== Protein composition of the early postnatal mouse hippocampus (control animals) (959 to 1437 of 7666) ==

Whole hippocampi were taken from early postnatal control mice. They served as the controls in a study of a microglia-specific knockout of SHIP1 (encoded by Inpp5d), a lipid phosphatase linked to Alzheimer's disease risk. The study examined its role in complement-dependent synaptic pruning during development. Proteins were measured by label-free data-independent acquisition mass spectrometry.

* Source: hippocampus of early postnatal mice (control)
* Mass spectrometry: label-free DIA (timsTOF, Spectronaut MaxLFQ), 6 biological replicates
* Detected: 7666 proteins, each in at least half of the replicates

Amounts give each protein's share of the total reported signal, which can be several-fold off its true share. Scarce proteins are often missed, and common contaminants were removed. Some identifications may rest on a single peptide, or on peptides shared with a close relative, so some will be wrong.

Tars1: 0.022%; Btf3l4: 0.022%; Nav1: 0.022%; Acaa2: 0.022%; Cadps2: 0.022%; Uchl3: 0.022%; Rtcb: 0.022%; Inpp4a: 0.022%; Cdc42bpb: 0.022%; Pdia4: 0.022%; Idh2: 0.021%; Vamp1: 0.021%; Pde1a: 0.021%; Ctnnd1: 0.021%; Fubp1: 0.021%; Prps1: 0.021%; Hmgcs1: 0.021%; Rps16: 0.021%; Qars1: 0.021%; Rap2a: 0.021%; Anks1b: 0.021%; Gpc1: 0.021%; Pspc1: 0.021%; Mpp2: 0.021%; Rpl18a: 0.021%; Cmas: 0.021%.
Prxl2a: 0.021%; Strn: 0.021%; Reep5: 0.021%; Acp1: 0.021%; H1-5: 0.021%; Usp14: 0.021%; Eif4g2: 0.021%; Hnrnpdl: 0.021%; Scn2a: 0.021%; Psma3: 0.021%; Ptpn11: 0.021%; Psmd7: 0.021%; Naa15: 0.02%; Prepl: 0.02%; Nlgn3: 0.02%; Mtch2: 0.02%; Adprh: 0.02%; Sfxn5: 0.02%; Rbbp7: 0.02%; Rpl13a: 0.02%; Brk1: 0.02%; Sf3b3: 0.02%; Eif3e: 0.02%; Nrxn2: 0.02%; Slc2a3: 0.02%; Cracdl: 0.02%.
Prkar2a: 0.02%; Epha4: 0.02%; Sptbn4: 0.02%; Phyhip: 0.02%; Park7: 0.02%; Nme2: 0.02%; Dhx15: 0.02%; Atp5mk: 0.02%; Rpl5: 0.02%; Nt5c: 0.02%; Copg1: 0.02%; Ndufc2: 0.02%; Cdh13: 0.02%; G3bp2: 0.02%; Sarm1: 0.02%; Rrbp1: 0.02%; Snx27: 0.02%; Sec23a: 0.02%; Oga: 0.02%; Ruvbl1: 0.02%; Calu: 0.02%; Mapk3: 0.02%; Nomo1: 0.02%; Pafah1b3: 0.02%; Dbnl: 0.02%; Usp7: 0.02%.
Psma4: 0.02%; Camk4: 0.02%; Adh5: 0.02%; Tenm2: 0.019%; Acadl: 0.019%; Arfgap1: 0.019%; Cnksr2: 0.019%; Sf3b2: 0.019%; Cat: 0.019%; Lgi1: 0.019%; Erlin2: 0.019%; Edc4: 0.019%; Ly6h: 0.019%; Stub1: 0.019%; Sec31a: 0.019%; Cyb5b: 0.019%; Gstm2: 0.019%; Tbcb: 0.019%; Caprin1: 0.019%; Ppp1ca: 0.019%; Tnks1bp1: 0.019%; U2af2: 0.019%; Dclk2: 0.019%; Glg1: 0.019%; Arpc5l: 0.019%; Ndufb5: 0.019%.
Hnrnpa0: 0.019%; Dnpep: 0.019%; Naxd: 0.019%; Eif3f: 0.019%; Nucb1: 0.019%; Erh: 0.019%; Ptpra: 0.019%; Nf1: 0.019%; Afdn: 0.019%; Tbc1d24: 0.019%; Fabp3: 0.019%; Prpf19: 0.019%; Atat1: 0.019%; Kif5b: 0.019%; Camk2g: 0.019%; Scai: 0.018%; Gna13: 0.018%; Naca: 0.018%; Ddx6: 0.018%; Pcsk1n: 0.018%; Nceh1: 0.018%; Crk: 0.018%; Rabggta: 0.018%; Nln: 0.018%; Ppm1a: 0.018%; Kalrn: 0.018%.
Ddah2: 0.018%; Strn4: 0.018%; Cdk1: 0.018%; Actn2: 0.018%; Smap1: 0.018%; Tsn: 0.018%; Eif3i: 0.018%; Gaa: 0.018%; Alg2: 0.018%; Pgp: 0.018%; Cdk5: 0.018%; Snrpd2: 0.018%; Nrxn3: 0.018%; Map1s: 0.018%; Map2k4: 0.018%; Rps7: 0.018%; Spr: 0.018%; Kpna4: 0.018%; Serpinh1: 0.018%; Hnrnpll: 0.018%; Celf2: 0.018%; Flot1: 0.018%; Ppp2r5d: 0.018%; Shroom2: 0.018%; Pmm1: 0.018%; Prune1: 0.018%.
Wdr13: 0.018%; Gpd1: 0.018%; Dync1li2: 0.018%; G6pdx: 0.018%; Rps20: 0.017%; Dpp3: 0.017%; Arhgap35: 0.017%; Acadvl: 0.017%; Ccar2: 0.017%; Epdr1: 0.017%; Erc2: 0.017%; Ptk2: 0.017%; Coro7: 0.017%; Ube2d3/Ube2d2: 0.017%; Sort1: 0.017%; Kif21b: 0.017%; Pip4k2b: 0.017%; Prkar1a: 0.017%; Ykt6: 0.017%; Nedd4: 0.017%; Lancl1: 0.017%; Numbl: 0.017%; Epm2aip1: 0.017%; Lin7a: 0.017%; Arcn1: 0.017%; Cd47: 0.017%.
Psmb6: 0.017%; Plppr4: 0.017%; Pip5k1c: 0.017%; Tpt1: 0.017%; Tubb1: 0.017%; Vps51: 0.017%; Echs1: 0.017%; Elmo2: 0.017%; Htt: 0.017%; Hip1r: 0.017%; Scp2: 0.017%; Grm3: 0.017%; Rpl10: 0.017%; RTRAF: 0.017%; Snx4: 0.017%; Cnot1: 0.017%; Rhob: 0.017%; Ipo7: 0.017%; Nmt1: 0.017%; Rpl23: 0.017%; Uqcrh: 0.017%; Ntrk3: 0.017%; Cbx3: 0.017%; Ehd1: 0.017%; Arfgef3: 0.017%; Wdr37: 0.017%.
Fkbp4: 0.017%; Gripap1: 0.017%; Asns: 0.017%; Gnl1: 0.017%; Cul3: 0.017%; Prmt1: 0.017%; Cep170b: 0.016%; Iars2: 0.016%; Diaph1: 0.016%; Kif21a: 0.016%; Tmed10: 0.016%; Snx2: 0.016%; Paics: 0.016%; Snx3: 0.016%; Arsb: 0.016%; Exoc7: 0.016%; Fth1: 0.016%; Gmfb: 0.016%; Pcca: 0.016%; Rims1: 0.016%; Psip1: 0.016%; Arl6ip5: 0.016%; Sec13: 0.016%; Rap1gap: 0.016%; Gapvd1: 0.016%; Acot9: 0.016%.
Ndufb7: 0.016%; Lgalsl: 0.016%; Lingo1: 0.016%; Tpr: 0.016%; H3c2: 0.016%; Phpt1: 0.016%; Coro1b: 0.016%; Scg2: 0.016%; Acadm: 0.016%; App: 0.016%; Api5: 0.016%; Adk: 0.016%; Dctn3: 0.016%; Stam: 0.016%; Rapgef2: 0.016%; Marcksl1: 0.016%; Esd: 0.016%; Cul2: 0.016%; Eif2s1: 0.016%; Nptx1: 0.016%; Rpl30: 0.016%; Slc27a4: 0.016%; Fau: 0.016%; Cadm4: 0.016%; Dynlrb1: 0.016%; Farsa: 0.016%.
Arhgap32: 0.016%; Rps27l: 0.015%; Ndrg4: 0.015%; Itpka: 0.015%; Gucy1b1: 0.015%; Tmx2: 0.015%; Lrrc47: 0.015%; Slc6a11: 0.015%; Srrm2: 0.015%; Gpr158: 0.015%; Eif5: 0.015%; Psmd5: 0.015%; Dnajc13: 0.015%; Mat2a: 0.015%; Mark2: 0.015%; Ttll12: 0.015%; Cdc42bpa: 0.015%; Sumo2/Sumo3: 0.015%; Metap2: 0.015%; Nudt21: 0.015%; Atox1: 0.015%; Wdr77: 0.015%; Psmc4: 0.015%; Tfg: 0.015%; Rpl27: 0.015%; Shank3: 0.015%.
Mtx2: 0.015%; Uggt1: 0.015%; Pdha2: 0.015%; Dock4: 0.015%; Cttnbp2: 0.015%; Emc1: 0.015%; Cisd1: 0.015%; Elob: 0.015%; Shmt2: 0.015%; Ktn1: 0.015%; Eif4a1: 0.015%; Mob4: 0.015%; Naxe: 0.015%; Gps1: 0.015%; Dock3: 0.015%; Ube3a: 0.015%; Cntnap2: 0.015%; Dnm3: 0.015%; Nipsnap2: 0.015%; Plxnb2: 0.015%; Lrpap1: 0.015%; Dhx30: 0.015%; Ipo4: 0.015%; Gng3: 0.015%; Grm5: 0.015%; Rab5a: 0.015%.
Smc1a: 0.015%; Prkar1b: 0.015%; Rcn2: 0.015%; Tiprl: 0.015%; Ppa2: 0.015%; Ubqln2: 0.015%; Ube2l3: 0.015%; Hadh: 0.015%; Rab5b: 0.015%; Csrp1: 0.015%; Ndufb6: 0.015%; Kiaa0513: 0.015%; Mpi: 0.014%; Anxa2: 0.014%; Aifm1: 0.014%; Ccdc88a: 0.014%; Myo6: 0.014%; Fkbp3: 0.014%; Mycbp2: 0.014%; Cspg5: 0.014%; Tecpr1: 0.014%; Tecr: 0.014%; Capn5: 0.014%; Tra2b: 0.014%; Clstn1: 0.014%; Snrpd3: 0.014%.
Lrba: 0.014%; Sorbs2: 0.014%; Faah: 0.014%; Dlgap4: 0.014%; Adap1: 0.014%; Crkl: 0.014%; Hexb: 0.014%; Rpl19: 0.014%; Fsd1: 0.014%; Asap1: 0.014%; Ak3: 0.014%; Lmnb2: 0.014%; Pin1: 0.014%; Gsn: 0.014%; Fyn: 0.014%; Bpnt1: 0.014%; Sipa1l1: 0.014%; Sult4a1: 0.014%; Rgs7: 0.014%; Ptpn23: 0.014%; Exoc4: 0.014%; Eif3d: 0.014%; Atxn2l: 0.014%; Tmx4: 0.014%; Nwd2: 0.014%; Plaa: 0.014%.
Omg: 0.014%; Tubb6: 0.014%; Khdrbs3: 0.014%; Vgf: 0.014%; Psmd4: 0.014%; Anxa7: 0.014%; Rab3gap1: 0.014%; Pccb: 0.014%; Akap5: 0.014%; Epn1: 0.014%; Aldh18a1: 0.014%; Gopc: 0.014%; Ppp5c: 0.014%; Syt7: 0.014%; Ndufb4: 0.014%; Sh3glb1: 0.014%; Mark3: 0.014%; Ubqln1: 0.014%; Cpne4: 0.014%; Pgam5: 0.014%; Inpp1: 0.014%; Strn3: 0.014%; Mat2b: 0.014%; Cyth2: 0.014%; Tnik: 0.014%; Mtdh: 0.014%.
Nudc: 0.014%; Adam22: 0.014%; Slc6a17: 0.014%; Vcpip1: 0.014%; Kcnab2: 0.014%; Stxbp5: 0.013%; Fermt2: 0.013%; Ptges3: 0.013%; Etf1: 0.013%; Hspg2: 0.013%; Pdhx: 0.013%; Gng4: 0.013%; Ociad1: 0.013%; Tanc2: 0.013%; Smarcc2: 0.013%; Vps26a: 0.013%; Ppp2r5c: 0.013%; Ap3m2: 0.013%; Bub3: 0.013%; Itpr1: 0.013%; Them4: 0.013%; Ppp1r9a: 0.013%; Rpl8: 0.013%; Cirbp: 0.013%; Larp1: 0.013%; Rogdi: 0.013%.
Vcan: 0.013%; Praf2: 0.013%; Birc6: 0.013%; Tjp1: 0.013%; Capn2: 0.013%; Khdrbs1: 0.013%; Mfn2: 0.013%; Set: 0.013%; Erp44: 0.013%; Txnrd1: 0.013%; Ndufa7: 0.013%; Atp6ap1: 0.013%; Pitpnm2: 0.013%; Dctn4: 0.013%; Actl6b: 0.013%; Gart: 0.013%; Sestd1: 0.013%; Rnh1: 0.013%; Ppp1r21: 0.013%; Cyp46a1: 0.013%; Mogs: 0.013%; Washc4: 0.013%; Aprt: 0.013%; Timm13: 0.013%; Tollip: 0.013%; Banf1: 0.013%.
Twf1: 0.013%; Dnmt3a: 0.013%; Camkk2: 0.013%; Sec24b: 0.013%; Acsl3: 0.013%; Sccpdh: 0.013%; Elp1: 0.013%; Spata16: 0.013%; Ezr: 0.013%; Abce1: 0.013%; Cyb5a: 0.013%; Dock9: 0.013%; Etfdh: 0.013%; Uba2: 0.013%; Gtf2i: 0.013%; Nras: 0.013%; Irgq: 0.013%; Cmpk2: 0.013%; Hgs: 0.013%; Prxl2b: 0.013%; Tenm3: 0.013%; Dhrs1: 0.013%; Ftl1: 0.013%; Eloc: 0.013%; Tppp3: 0.013%; Sart3: 0.013%.
Pmpca: 0.013%; Sparcl1: 0.013%; Ube2k: 0.013%; Nit2: 0.013%; Eif4e: 0.013%; Ndufa5: 0.013%; Itpa: 0.013%; Mras: 0.013%; H2az1/H2az2: 0.013%; Hnrnpul1: 0.013%; Cab39: 0.013%.